## Trypanosoma cruzi C4B63_14g155 (Paraflagellar rod component)

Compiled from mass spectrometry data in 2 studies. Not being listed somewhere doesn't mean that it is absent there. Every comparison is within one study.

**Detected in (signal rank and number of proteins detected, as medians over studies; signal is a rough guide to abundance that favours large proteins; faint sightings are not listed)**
• trypomastigotes; #290 of 2300 (1 study)
• cultured cells (Trypanosoma cruzi with Rattus norvegicus); #820 of 3100 (1 study)
• cultured cells; #1000 of 3200 (1 study)

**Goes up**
• metacyclic trypomastigotes vs epimastigotes, in Trypanosoma cruzi Sylvio X10 metacyclic trypomastigotes purified from culture vs Trypanosoma cruzi Sylvio X10 epimastigotes from axenic culture: 5.3× (n=4)
• cell-derived trypomastigotes vs epimastigotes, in Trypanosoma cruzi Sylvio X10 cell culture-derived trypomastigotes from infected H9-C2 cardiomyocyte cultures vs Trypanosoma cruzi Sylvio X10 epimastigotes from axenic culture: 4× (n=4)